**Homo sapiens LYSMD1 – LysM and putative peptidoglycan-binding domain-containing protein 1**

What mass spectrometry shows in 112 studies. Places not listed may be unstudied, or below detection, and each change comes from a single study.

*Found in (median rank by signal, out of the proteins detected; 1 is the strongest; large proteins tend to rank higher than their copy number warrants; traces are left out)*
motor cortex | rank 610 of 3000 (1 study)
iPSC-derived dopaminergic neurons | rank 2800 of 8800 (1 study)
prefrontal cortex | rank 2800 of 8500 (1 study)
medulloblastoma | rank 2700 of 8200 (1 study)
medulloblastoma tumor | rank 2800 of 8300 (1 study)
A2780 cells | rank 3000 of 7600 (2 studies, 2200 to 3800)
blastocyst | rank 2700 of 5800 (1 study)
renal proximal tubular epithelial cells (Homo sapiens with BK polyomavirus) | rank 3000 of 6400 (1 study)
cerebral organoids | rank 3200 of 6800 (3 studies, 3000 to 4500)
renal proximal tubular epithelial cells | rank 3100 of 6400 (1 study)
MCF-7 cells | rank 3400 of 7400 (5 studies, 1400 to 4300)
Merkel cell carcinoma xenograft tumor (Homo sapiens with Mus musculus) | rank 4100 of 11000 (1 study)
iPSC-derived midbrain dopaminergic neurons | rank 3300 of 6800 (2 studies, 2700 to 3800)
SK-N-BE(2) cells | rank 3500 of 7600 (1 study)
Ramos cells | rank 3400 of 6800 (1 study)
hippocampus | rank 2700 of 4200 (3 studies, 2500 to 3400)
cerebral cortex | rank 3300 of 5600 (3 studies, 2700 to 3500)
hippocampal graft (Homo sapiens with Mus musculus) | rank 3900 of 7600 (1 study)
CA1 region of hippocampus | rank 3300 of 5300 (1 study)
entorhinal cortex | rank 3200 of 4800 (1 study)
iPSC-derived neurons | rank 4000 of 7400 (2 studies, 3700 to 4300)
VL-17A cells | rank 3700 of 6100 (1 study)
temporal cortex | rank 3300 of 4800 (2 studies, 2900 to 3700)
neurons | rank 3600 of 5800 (1 study)
double-positive cells | rank 3600 of 5800 (1 study)
induced neurons | rank 4200 of 7600 (3 studies, 2800 to 4700)
Jurkat cells | rank 4200 of 7600 (4 studies, 4100 to 6000)
cortical organoids | rank 3700 of 5500 (2 studies, 3300 to 4100)
cancer cell lines | rank 4200 of 7300 (1 study)
K562 cells | rank 4300 of 7400 (4 studies, 3000 to 5200)
Flp-In 293 cells | rank 4400 of 7700 (1 study)
HEK293T cells | rank 4500 of 7800 (10 studies, middle half 3100 to 5200)
NCI-H660 cells | rank 5000 of 9500 (1 study)
SH-SY5Y cells | rank 4500 of 7500 (7 studies, 3700 to 5500)
HFFF-TERT fibroblasts (Homo sapiens with Vaccinia virus) | rank 4000 of 5800 (1 study)
A375 cells | rank 4600 of 8000 (3 studies, 2100 to 5500)
QBI-293 cells | rank 4400 of 7000 (1 study)
HFFF-TERT fibroblasts | rank 4000 of 5700 (1 study)
HEK293 cells | rank 4700 of 7900 (12 studies, middle half 3600 to 5100)
LNCaP cells | rank 4700 of 7800 (2 studies)
MEL202 R625G-DEG cells | rank 4700 of 7900 (1 study)
prostate cancer cells | rank 5200 of 9600 (1 study)
white matter | rank 4500 of 6900 (1 study)
Huh7 cells | rank 5000 of 8200 (3 studies, 3900 to 5600)
IMR-90 cells | rank 5200 of 8800 (1 study)
D283 Med cells | rank 5600 of 9600 (1 study)
JJN-3 cells | rank 5300 of 8400 (1 study)
embryonic stem cells | rank 4900 of 7200 (1 study)
NCI-H929 cells | rank 5400 of 8500 (1 study)
iPSC-derived neural cells | rank 5500 of 8300 (1 study)
PC-3 cells | rank 5900 of 9000 (1 study)
PANC-1 cells | rank 5800 of 8600 (1 study)
foreskin fibroblasts | rank 6000 of 8800 (1 study)
U2OS cells | rank 5900 of 8700 (1 study)
lymphoma cell lines | rank 6100 of 9100 (1 study)

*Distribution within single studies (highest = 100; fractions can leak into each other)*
autonomic ganglia cancer cell lines 100, haematopoietic and lymphoid cancer cell lines 89, skin cancer cell lines 83, prostate cancer cell lines 71, down to upper aerodigestive tract cancer cell lines 31
HCC1187 cells 100, LCC2 cells 68, SK-BR-3 cells 65, MCF7 cells 62, down to HCC1937 cells 29
MDA-MB-453 cells 100, HCC2157 cells 86, BT-549 cells 70, MDA-MB-468 cells 65, down to HCC1937 cells 49
DND-41 cells 100, HPB-ALL cells 92, A3 cells 83, Jurkat cells 83, down to Kasumi-10 cells 18

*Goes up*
human 22Rv1 prostate cancer cells vs human RWPE-1 benign prostate epithelial cells; 22Rv1 prostate cancer cells vs benign RWPE-1 cells, both in MEM: 1.5x (n=3)
cultured human cells; covalent PIN1 inhibitor CL41 vs DMSO: 1.4x (n=2)
human neural stem cells differentiated in culture for 14 days vs human neural stem cells in culture; 14 days of differentiation (PBS) vs undifferentiated: 1.6x (n=3)
human hiPSC-derived Ngn2-induced neurons vs human hiPSCs; Ngn2-induced neurons (18 days) vs hiPSCs: 7.8x (n=2)
H9 human embryonic stem cells differentiating into induced neurons by NGN2 induction; day 1 vs day 0 of neuronal differentiation: 1.9x (n=2)
H9 human embryonic stem cells differentiating into induced neurons by NGN2 induction; day 2 vs day 0 of neuronal differentiation: 2.7x (n=2)
H9 human embryonic stem cells differentiating into induced neurons by NGN2 induction; day 4 vs day 0 of neuronal differentiation: 2.6x (n=2)
H9 human embryonic stem cells differentiating into induced neurons by NGN2 induction; day 6 vs day 0 of neuronal differentiation: 3.2x (n=2); this study has 3 more such comparisons
human iPSC-derived cells carrying doxycycline-inducible NGN2, cultured feeder-free; day 7 of neuronal induction vs undifferentiated iPSCs: 4x (n=3)
human iPSC-derived cells carrying doxycycline-inducible NGN2, cultured feeder-free; day 14 of neuronal induction vs undifferentiated iPSCs: 3.9x (n=3)
human KOLF2.1J iPSCs differentiated into neurons in culture; day 3 of neuronal differentiation vs undifferentiated iPSCs: 3.2x (n=5)
human KOLF2.1J iPSCs differentiated into neurons in culture; day 7 of neuronal differentiation vs undifferentiated iPSCs: 4.9x (n=5)
human KOLF2.1J iPSCs differentiated into neurons in culture; day 10 of neuronal differentiation vs undifferentiated iPSCs: 6.8x (n=5)
human KOLF2.1J iPSCs differentiated into neurons in culture; day 14 of neuronal differentiation vs undifferentiated iPSCs: 7.7x (n=5); this study has 2 more such comparisons
human NGN3-inducible iPSC-derived neurons (NGN3m line) differentiated in culture; day 5 vs day 3 of doxycycline-induced NGN3 differentiation: quantified only in Day 5 (n=3)
human MCF-7 breast cancer cells; FGF2 (24 h) vs control: 1.5x (n=3)
in vitro differentiated human SGBS adipocytes; 10 µM TBBPS vs DMSO (4 days): 1.6x (n=4)
human SH-SY5Y neuroblastoma cells; differentiated vs undifferentiated, wild type: 2.6x (n=3)
PMA-differentiated human THP-1 macrophages; heat-inactivated MVA (12 h) vs mock-infected (12 h): 1.7x (n=2)

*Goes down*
brain organoids derived from human induced pluripotent stem cells; prototypic OROV BeAn infection vs mock: 1.7x (n=3)
brain organoids derived from human induced pluripotent stem cells; novel reassortant OROV infection vs mock: 1.8x (n=3)
human clear cell renal cell carcinoma (ccRCC) cell line cells; STBD1 siRNA knockdown vs control siRNA: 1.9x (n=3)
human Jurkat T cells; activation for 18 h vs unstimulated: 1.9x (n=3)
human MCF-7 breast cancer cells FACS-sorted from 3D spheroids; co-culture with neural progenitor cells vs spheroids alone: 1.7x (n=4)
human PANC-1 pancreatic cancer cells; PRLX-93936 (500 nM, 10 h) vs DMSO: 2.1x (n=3)
human PC3 prostate cancer cells vs human RWPE-1 benign prostate epithelial cells; PC3 prostate cancer cells vs benign RWPE-1 cells, both in MEM: 1.6x (n=3)
in vitro differentiated human SGBS adipocytes; 10 µM TBBPA vs DMSO (8 days): 1.6x (n=4)
PMA-differentiated human THP-1 macrophages; MVA infection (12 h) vs mock-infected (12 h): 1.4x (n=2)
human WERI-RB1 retinoblastoma cells; etoposide-resistant WERI-ETOR vs parental WERI-RB1: 1.6x (n=5)

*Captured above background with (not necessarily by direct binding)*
streptavidin pull-downs of APEX2-biotinylated proteins from human HEK293T cells; lysosomal APEX2 (LAMP1) vs cytosolic APEX2 (NES): 4.3x (n=3)
streptavidin pull-downs of APEX2-biotinylated proteins from human HEK293T cells; late endosome/lysosome APEX2 (LAMTOR1) vs cytosolic APEX2 (NES): 6.1x (n=3)

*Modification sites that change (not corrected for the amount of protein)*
K175 acetylation (Q96S90): human JJN3 multiple myeloma cells; KANSL2 knockout vs wild type: 1.5x lower (n=4)
S23 phosphorylation (Q96S90): human Jurkat T cells; activation for 15 min vs unstimulated: 1.6x lower (n=3)
S23 phosphorylation (Q96S90): human Jurkat T cells; activation for 18 h vs unstimulated: 2.6x lower (n=3)
S33 phosphorylation (Q96S90): human BL-2 Burkitt lymphoma cells; 30 min anti-IgM stimulation vs unstimulated, both with DMSO solvent: 1.4x lower (n=2)
S33 phosphorylation (Q96S90): human cardiac myocytes (HCM) in culture; 10% serum (10 min) vs untreated: 6.1x lower (n=4)
S33 phosphorylation (Q96S90): human HaCaT cells; 10% serum (10 min) vs untreated: 3.6x lower (n=4)
S33 phosphorylation (Q96S90): human ML-1 cells; 10% serum (10 min) vs untreated: 2.3x lower (n=4)
S99 phosphorylation (Q96S90): human HCT116 cells; Salmonella infection (30 min) vs uninfected: 1.8x higher (n=3)
S99 phosphorylation (Q96S90): human RPE-1 retinal pigment epithelial cells; DYRK1A(WT)-SFB overexpression vs parental: 1.3x higher (n=4)
S99 phosphorylation (Q96S90): differentiated human SGBS adipocytes at day 12; 2 µM rosiglitazone vs solvent control: quantified only in rosiglitazone (n=4)
S99 phosphorylation (Q96S90): differentiated human SGBS adipocytes at day 12 vs human SGBS preadipocytes; differentiated adipocytes (solvent) vs preadipocytes: quantified only in preadipocytes (n=4)